# UDP-glucuronosyltransferase (Ugt1a7c), Rattus norvegicus [Q6T5E8]

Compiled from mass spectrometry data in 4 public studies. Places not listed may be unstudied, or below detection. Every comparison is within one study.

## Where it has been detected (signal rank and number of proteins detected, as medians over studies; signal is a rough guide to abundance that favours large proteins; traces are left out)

- biotube graft — no. 590 of 1600 (1 study)
- testis — no. 2000 of 4400 (2 studies, 820 to 3100)

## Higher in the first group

- NHE6 knockout vs wild type, in hippocampus of 8.5-month-old male rats: 1.5x (n=7)

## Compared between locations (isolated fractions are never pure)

- brain vs liver, in Rattus norvegicus: quantified only in liver (n=3)
- kidney vs liver, in Rattus norvegicus: 2.3x lower (n=3)
- testis vs liver, in Rattus norvegicus: 4.3x lower (n=3)